**B2m – Beta-2-microglobulin, Mus musculus [P01887] (entries 1 to 228 of 457)**

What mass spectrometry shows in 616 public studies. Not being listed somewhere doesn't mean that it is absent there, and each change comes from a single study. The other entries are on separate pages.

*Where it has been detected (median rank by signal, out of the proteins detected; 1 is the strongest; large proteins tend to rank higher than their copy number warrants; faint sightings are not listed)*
• seminal vesicle fluid — #9 of 530 (2 studies, 8 to 10)
• prostate — #64 of 3100 (2 studies, 56 to 71)
• gonadal adipose tissue — #120 of 6400 (1 study)
• cerebrospinal fluid — #44 of 900 (8 studies, middle half 39 to 61)
• GT1-7 cells — #120 of 3700 (1 study)
• subcutaneous white adipose tissue — #160 of 6100 (3 studies, 100 to 440)
• bronchoalveolar lavage fluid — #69 of 1100 (3 studies, 49 to 1900)
• cecal submucosal edema — #120 of 2100 (1 study)
• intestinal crypts — #170 of 4100 (1 study)
• urine — #72 of 600 (4 studies, 5 to 93)
• blood serum — #60 of 350 (7 studies, 36 to 130)
• gonadal white adipocytes — #290 of 7600 (1 study)
• blood plasma — #73 of 460 (19 studies, middle half 54 to 110)
• blood plasma (Mus musculus with Candida albicans) — #74 of 450 (1 study)
• intestinal epithelial cells — #300 of 7300 (1 study)
• activated T cells — #170 of 2300 (1 study)
• saliva — #200 of 2700 (1 study)
• ascites — #150 of 1500 (2 studies, 65 to 240)
• splenic red pulp macrophages — #320 of 6400 (1 study)
• γδT17 cells — #320 of 6100 (1 study)
• afferent mesenteric lymph — #76 of 330 (1 study)
• hematopoietic progenitor cells — #350 of 6600 (1 study)
• hepatocytes — #370 of 6600 (3 studies, 330 to 2800)
• intestinal juice — #87 of 360 (1 study)
• kidney glomerulus — #440 of 8800 (1 study)
• efferent mesenteric lymph — #90 of 350 (1 study)
• CD4+ T cells — #390 of 6100 (9 studies, middle half 230 to 550)
• peritoneal macrophages — #410 of 6800 (1 study)
• Hoxb8-derived macrophages — #360 of 5100 (2 studies, 92 to 630)
• amniotic fluid — #120 of 530 (1 study)
• large intestine — #460 of 7300 (1 study)
• intestine — #510 of 7600 (3 studies, 180 to 990)
• sciatic nerve — #500 of 6700 (4 studies, 440 to 1400)
• CD8+ T cells — #490 of 6500 (15 studies, middle half 380 to 1200)
• lymph node T cells — #520 of 7000 (1 study)
• adipose tissue — #510 of 6500 (1 study)
• liver-recruited macrophages — #430 of 4600 (1 study)
• tendon — #380 of 3600 (1 study)
• thymus — #570 of 7800 (3 studies, 330 to 1400)
• synovial fluid — #280 of 2000 (1 study)
• epididymal white adipose tissue — #480 of 5500 (4 studies, 180 to 600)
• B cells — #500 of 6000 (3 studies, 380 to 4200)
• J774A.1 cells — #500 of 5900 (1 study)
• spleen — #540 of 6300 (12 studies, middle half 470 to 910)
• primary hepatocytes — #500 of 4900 (2 studies, 360 to 640)
• spinal cord macrophages — #650 of 8400 (1 study)
• colonic mucus — #280 of 1500 (1 study)
• tear fluid — #260 of 1300 (2 studies, 38 to 490)
• T cells — #520 of 5100 (4 studies, 300 to 2000)
• bone marrow-derived macrophages (Mus musculus with Mycobacterium avium) — #340 of 2100 (1 study)
• preMegE bone marrow progenitors — #510 of 4200 (1 study)
• jejunum — #590 of 5400 (3 studies, 300 to 680)
• RAW264.7 cells — #560 of 4900 (5 studies, 200 to 1200)
• peritoneal exudate cells — #550 of 4700 (1 study)
• bone marrow-derived dendritic cells — #440 of 2900 (2 studies, 390 to 490)
• bone marrow-derived dendritic cells (Mus musculus with Murine coronavirus) — #410 of 2600 (1 study)
• marginal zone B cells — #580 of 4900 (1 study)
• splenic marginal zone B cells — #580 of 4900 (1 study)
• immortalized bone marrow-derived macrophages — #570 of 4400 (5 studies, 410 to 1600)
• microglia — #700 of 6100 (8 studies, middle half 540 to 1100)
• cytotoxic T cells — #720 of 6600 (5 studies, 650 to 1400)
• peritoneal mast cells — #620 of 4700 (1 study)
• LSK hematopoietic stem and progenitor cells — #360 of 1500 (1 study)
• preosteoclasts — #700 of 5600 (1 study)
• pancreatic ductal adenocarcinoma xenograft (Homo sapiens with Mus musculus) — #500 of 2800 (1 study)
• liver sinusoidal endothelial cells — #760 of 6500 (1 study)
• Hoxb8-FL cells — #490 of 2600 (1 study)
• seminal vesicle — #230 of 560 (1 study)
• spleen T cells — #580 of 3300 (1 study)
• bone marrow-derived macrophages — #660 of 4300 (12 studies, middle half 400 to 1500)
• stomach — #890 of 7700 (3 studies, 740 to 900)
• glomerulus — #800 of 6100 (5 studies, 340 to 1400)
• small intestine epithelium — #670 of 4200 (2 studies, 380 to 950)
• bone marrow — #530 of 2600 (5 studies, 390 to 1000)
• splenic CD4+ T cells — #430 of 1700 (1 study)
• IMG microglial cells — #940 of 7700 (2 studies, 720 to 1200)
• brain endothelial cells — #700 of 4300 (5 studies, 190 to 1800)
• muscle-tendon junction — #640 of 3400 (1 study)
• preCFU-E bone marrow progenitors — #740 of 4400 (1 study)
• BMA3.1A7 cells — #830 of 5500 (1 study)
• leukemia stem cells — #870 of 6100 (2 studies, 610 to 1100)
• Hoxb8 progenitor cells — #780 of 4800 (1 study)
• brain interstitial fluid — #260 of 510 (1 study)
• colon — #670 of 3300 (12 studies, middle half 520 to 1300)
• femur — #720 of 3700 (2 studies, 58 to 1400)
• alveolar macrophages — #760 of 4000 (1 study)
• lung — #860 of 5000 (21 studies, middle half 380 to 1100)
• aorta — #650 of 2800 (6 studies, 310 to 940)
• Paneth cells — #840 of 4600 (1 study)
• hematopoietic stem cells — #890 of 4900 (2 studies, 640 to 1100)
• Paneth cells (Mus musculus with Salmonella enterica) — #870 of 4600 (1 study)
• natural killer cells — #880 of 4600 (2 studies, 230 to 1500)
• Hoxb8-derived neutrophils — #830 of 3900 (1 study)
• Hepa 1-6 cells — #1200 of 7800 (1 study)
• AML cells — #1000 of 5600 (1 study)
• dorsal root ganglion — #1200 of 7900 (3 studies, 1100 to 2200)
• liver — #940 of 4800 (85 studies, middle half 660 to 1300)
• pancreatic cancer organoids — #1000 of 5100 (1 study)
• bone marrow pro/pre-B cells — #920 of 4200 (1 study)
• activated B cells — #1300 of 7800 (2 studies, 620 to 1900)
• bone marrow monocytes — #930 of 4100 (1 study)
• visceral adipose tissue — #1200 of 6300 (2 studies, 1100 to 1200)
• BV-2 cells — #1100 of 6000 (5 studies, 460 to 4300)
• macrophages — #1100 of 5500 (2 studies, 690 to 1500)
• cecum — #980 of 4200 (1 study)
• bone marrow inflammatory monocytes — #1200 of 6700 (1 study)
• activated splenocytes — #1100 of 5000 (1 study)
• Th2 cells — #1300 of 7200 (2 studies, 860 to 1800)
• bloodstream-form parasites (Trypanosoma brucei brucei with Mus musculus) — #1100 of 5300 (1 study)
• Pfa1 cells — #1000 of 4100 (1 study)
• renal proximal tubule cells — #710 of 2000 (1 study)
• MutuDC cells — #1300 of 6400 (1 study)
• type II pneumocytes — #650 of 1600 (1 study)
• Th17 cells — #1100 of 4600 (2 studies, 760 to 1500)
• cultured microglia — #1400 of 7000 (1 study)
• kidney abscess (Mus musculus with Staphylococcus aureus) — #770 of 2100 (1 study)
• paw skin — #1400 of 6900 (2 studies, 950 to 1800)
• pelvis — #1300 of 6100 (1 study)
• tibialis anterior muscle — #500 of 820 (1 study)
• subcutaneous adipose tissue — #1400 of 6200 (2 studies, 1100 to 1600)
• right atrium — #1300 of 5500 (1 study)
• C2C12 myotubes — #1100 of 3800 (3 studies, 560 to 1600)
• ileum — #1400 of 6100 (1 study)
• naive CD8+ T cells — #1300 of 4700 (2 studies, 410 to 2100)
• Neuro-2a cells — #1600 of 6900 (3 studies, 340 to 2000)
• feces (microbial community with Mus musculus) — #510 of 750 (1 study)
• embryonic fibroblasts — #1400 of 5900 (20 studies, middle half 980 to 2000)
• pericytes — #1300 of 5000 (1 study)
• bone marrow neutrophils — #1200 of 3700 (4 studies, 110 to 2700)
• aortic arch — #860 of 1900 (2 studies, 750 to 960)
• neuroblastoma tumor — #1800 of 8200 (2 studies, 900 to 2600)
• back skin dermis — #850 of 1900 (1 study)
• right ventricle — #1400 of 4900 (3 studies, 1200 to 1900)
• cardiomyocytes — #1600 of 5800 (2 studies, 710 to 2400)
• pancreas — #1800 of 7400 (2 studies, 1600 to 2000)
• skin — #1100 of 2700 (3 studies, 920 to 1600)
• pulmonary artery smooth muscle cells — #980 of 2200 (1 study)
• back skin — #1300 of 3600 (1 study)
• brown adipose tissue — #1500 of 4700 (8 studies, middle half 1300 to 1700)
• forearm bone — #1700 of 6400 (1 study)
• sublingual gland — #1300 of 3900 (1 study)
• heart infarct border zone — #1200 of 2900 (1 study)
• small cell lung cancer cells — #1600 of 5700 (1 study)
• heart — #1300 of 3700 (31 studies, middle half 820 to 1400)
• kidney — #1600 of 5100 (22 studies, middle half 1100 to 2000)
• heart left ventricle — #1500 of 4600 (2 studies, 860 to 2100)
• skin fibroblasts — #1600 of 5400 (1 study)
• rectus femoris muscle — #1200 of 2700 (1 study)
• left ventricle — #1600 of 4900 (4 studies, 1100 to 1800)
• monocytic MDSCs — #980 of 1900 (1 study)
• pancreatic cancer cells — #1900 of 7100 (1 study)
• colon epithelial cells — #1600 of 4700 (5 studies, 780 to 2300)
• gastrocnemius muscle — #1500 of 4100 (3 studies, 1300 to 1500)
• skeletal muscle — #1400 of 3500 (10 studies, middle half 740 to 1500)
• cancer-associated fibroblasts — #1700 of 5500 (1 study)
• muscle — #1400 of 3500 (2 studies)
• kidney cortex — #990 of 1700 (1 study)
• quadriceps muscle — #1600 of 4200 (2 studies, 1200 to 2000)
• neural progenitor cells — #2000 of 6300 (1 study)
• Y1 cells — #1400 of 3400 (1 study)
• blood progenitor cells — #2300 of 8300 (1 study)
• soleus muscle — #1600 of 4200 (5 studies, 1200 to 2900)
• small intestine — #2000 of 6000 (2 studies, 1800 to 2200)
• liver endothelial cells — #1700 of 4100 (1 study)
• extensor digitorum longus muscle — #1100 of 1600 (1 study)
• lung tumor — #1900 of 5000 (2 studies, 740 to 3000)
• glomerular endothelial cells — #1700 of 4000 (1 study)
• Ba/F3 cells — #1700 of 4300 (2 studies)
• flexor digitorum brevis muscle — #1100 of 1700 (1 study)
• cortical GFP-negative cells — #1700 of 3900 (2 studies, 660 to 2700)
• lineage-negative bone marrow cells — #1700 of 4000 (1 study)
• ear dermis — #1200 of 2000 (1 study)
• immortalized macrophages — #1900 of 4900 (1 study)
• E0771 cells — #2100 of 6000 (1 study)
• Pfa1 embryonic fibroblasts — #1400 of 2800 (1 study)
• ovary — #2400 of 7900 (1 study)
• kidney medullary cells — #1800 of 4200 (1 study)
• proximal colon — #2100 of 5900 (1 study)
• osteoclasts — #1600 of 3500 (1 study)
• mIMCD-3 cells — #2000 of 5100 (2 studies, 970 to 3000)
• glomeruli — #2800 of 9700 (1 study)
• reprogrammed hepatocytes — #1700 of 3800 (1 study)
• sperm — #1800 of 4200 (3 studies, 360 to 2100)
• lung fibroblasts — #2400 of 7100 (1 study)
• circle of Willis — #1800 of 4000 (1 study)
• induced regulatory T cells — #1800 of 3800 (1 study)
• diaphragm — #2300 of 6100 (1 study)
• fibroblasts — #2300 of 6400 (2 studies, 1600 to 3100)
• calvaria — #2000 of 4600 (1 study)
• kidney tubules — #2300 of 6100 (2 studies, 2100 to 2500)
• gastric epithelial cells — #2000 of 4400 (1 study)
• cortical cultures — #1900 of 4200 (1 study)
• intestinal organoids — #2200 of 5300 (2 studies, 1400 to 3000)
• pancreatic islets — #2500 of 7200 (4 studies, 1500 to 2900)
• spinal cord stem cell cultures — #2700 of 7700 (1 study)
• 3T3-L1 adipocytes — #1700 of 3000 (1 study)
• spleen B cells — #2400 of 5900 (2 studies, 1200 to 3700)
• cortico-hippocampal neurons — #1900 of 3800 (1 study)
• astrocytes — #2600 of 6800 (2 studies, 2300 to 3000)
• MPC3 cells — #1600 of 2500 (1 study)
• blood basophils — #2000 of 3700 (1 study)
• NIH-3T3 cells — #2300 of 5300 (6 studies, 1700 to 3300)
• late 2-cell embryo — #2400 of 5200 (2 studies, 2300 to 2400)
• primary myoblasts — #2300 of 5000 (2 studies, 2100 to 2600)
• left atrium — #2400 of 5300 (2 studies, 1300 to 3500)
• distal colon — #2600 of 6000 (1 study)
• C2C12 cells — #2600 of 6100 (2 studies, 700 to 4500)
• lung adenocarcinoma cells — #2500 of 5500 (1 study)
• cerebellum — #2500 of 5500 (3 studies, 2200 to 2700)
• submandibular gland — #2200 of 3900 (1 study)
• lung neutrophils — #2200 of 3800 (1 study)
• ML-1 cells — #3100 of 7000 (1 study)
• iKras PDAC cells — #2700 of 5100 (1 study)
• cardiac outflow tract — #3000 of 6200 (1 study)
• forepaw — #2200 of 3500 (1 study)
• testis — #3100 of 6600 (6 studies, 470 to 4000)
• LLC cells — #2800 of 5500 (1 study)
• brain — #3100 of 6700 (16 studies, middle half 2700 to 3800)
• neural stem cells — #2500 of 4000 (1 study)
• LM3 cells — #2900 of 5800 (1 study)
• thoracic aorta — #3500 of 7900 (1 study)
• T-cell blasts — #2600 of 4100 (1 study)
• colon epithelium (Mus musculus with Citrobacter rodentium) — #3200 of 6300 (1 study)
• MII oocytes — #3000 of 5200 (2 studies, 2800 to 3100)
• cortical cultures (Mus musculus with Human alphaherpesvirus 1) — #2600 of 4100 (1 study)
• hippocampus — #3000 of 5200 (11 studies, middle half 2400 to 3300)
• blood myeloid cells — #3200 of 6000 (1 study)
• alveolar type 2 cells — #2500 of 3700 (1 study)